**Pseudomonas aeruginosa LESB58 exposed to tobramycin for 2 h compared with untreated cells**

Tobramycin is an aminoglycoside antibiotic that binds the bacterial ribosome and causes mistranslation. Cells of the Liverpool epidemic strain isolate LESB58 were exposed to 2 µg/mL tobramycin, about their minimum inhibitory concentration, for 2 h in Mueller-Hinton broth. They were compared with untreated cultures harvested at the same time.

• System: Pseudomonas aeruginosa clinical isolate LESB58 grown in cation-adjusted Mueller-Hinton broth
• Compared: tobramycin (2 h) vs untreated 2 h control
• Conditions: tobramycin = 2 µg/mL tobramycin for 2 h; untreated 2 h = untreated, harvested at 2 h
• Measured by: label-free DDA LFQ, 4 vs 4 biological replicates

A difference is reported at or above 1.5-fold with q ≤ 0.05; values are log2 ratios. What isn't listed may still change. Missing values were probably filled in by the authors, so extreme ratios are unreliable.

Of 2850 proteins compared, none was higher and 2 lower in “tobramycin” than in “untreated 2 h”.

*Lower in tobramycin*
• Type 3 secretion system stator protein (pscL); -3.4, 4/4 agree
• Dipeptide-binding protein (PA4500); -1.7, 4/4 agree

Two proteins pass the significance test, both lower after tobramycin: PscL, a stator component of the type III secretion system, and the periplasmic dipeptide-binding protein PA4500. This strain already carries high levels of aminoglycoside efflux machinery, which may blunt its response.